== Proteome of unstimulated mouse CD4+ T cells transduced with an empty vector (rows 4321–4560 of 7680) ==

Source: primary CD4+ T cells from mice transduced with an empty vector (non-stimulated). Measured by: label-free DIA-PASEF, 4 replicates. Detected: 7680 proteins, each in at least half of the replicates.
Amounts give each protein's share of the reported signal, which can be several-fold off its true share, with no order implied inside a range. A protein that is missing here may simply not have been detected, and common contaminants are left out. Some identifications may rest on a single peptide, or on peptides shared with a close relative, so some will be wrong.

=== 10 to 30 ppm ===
Abhd17b; Actr1b; Adnp2; Anxa1; Arfgef2; Arl8a; Arrb1; Ascc1; Atg13; Atp6ap1; Atp6ap2; Atp7a; Atp9b; Aup1; Aurka; Aven; Basp1; Birc2; Brat1; Brd1; Brd7; Brd8; Brd9; C1galt1; Camk2g; Casc3.
Cbx4; Ccdc59; Ccnh; Ccnl2; Cdc42se2; Cdyl; Chchd4; Chid1; Cisd3; Clcc1; Clcn3; Clpb; Cnrip1; Cog1; Cog2; Cog4; Coq5; Coq7; Crebbp; Crk; Ctu1; Custos; Cyb5r4; Daxx; Ddx55; Dffb.
Dhrs13; Diaph3; Dpp8; Dsn1; Dtd2; Eef2k; Elmo2; Endod1; Eno2; Entpd5; Ep400; Ess2; Exog; Fam111a; Fam168a; Fbxo5; Fiz1; Foxo3; Foxp4; Galnt2; Gata3; Gde1; Glipr1; Glul; Gm7879; Gnl3l.
Gtf2a1; Gtf2h3; Gtf2h4; Gtf3c3; Gtf3c4; Hacl1; Heatr5b; Hemk1; Hlcs; Hltf; Hycc1; Ifitm3; Inpp5k; Irgm2; Isca2; Itgb1bp1; Itpr2; Ivns1abp; Jakmip1; Junb; Jup; Kdm2b; Kdm4c; Kdm5c; Khnyn; Kif3b.
Kifap3; Kifbp; Lancl2; Ldlrap1; Lemd3; Lime1; Lrguk; Lsg1; Marchf5; Mcm10; Med15; Med17; Med24; Med6; Mettl3; Mettl6; Micu1; Mis18bp1; Mmab; Morf4l2; Mrgbp; Mrpl30; Ms4a6b; Msh3; Mt1; Mtif3.
Mtmr6; Mycbp2; Nab1; Nat9; Ncdn; Nceh1; Ncoa2; Neu1; Nme4; Nrde2; Nsl1; Nubpl; Osbpl7; Osbpl9; P2rx7; Pank2; Parp2; Patl1; Pea15; Pex16; Phc2; Phf14; Poll; Polr2i; Ppfia1; Ppm1f.
Ppm1h; Ppp1r21; Ppp3r1; Prkdc; Prmt6; Ptpra; UPF0690 protein C1orf52 homolog (Q9CWU4); Rab37; Rabepk; Ralgapb; Rbm12b2; Recql; Rmdn1; Rnaseh1; Rnf31; Rpp38; Rps6ka4; Rrm2b; Rrp36; S100pbp; Scfd2; Sdf2; Sec24a; Serhl; Setdb1; Setx.
Sh2d2a; Sigmar1; Skap2; Slc30a5; Slc35e1; Slc66a3; Slfn2; Smarcad1; Smim20; Sorl1; Spata13; Stard7; Stx11; Stxbp3; Svil; Syne1; Taf1; Taf2; Tarbp2; Tasor; Tbc1d22b; Tbcel; Tdg; Tdrd3; Tent4b; Tmem126b.
Tmem167b; Tmem70; Tnfrsf4; Tnrc6b; Tor1b; Trbv19; Trmt10a; Trmt11; Ube2g2; Uck1; Ufsp2; Usf2; Vat1; Vav3; Vkorc1; Vma21; Vps13c; Vps28; Wdr73; Xdh; Xxylt1; Yif1b; Ypel5; Ythdc2; Zbtb7b; Zcchc17.
Zfp106; Zfp871; Znf598; Zng1; Znrd2; Zzef1.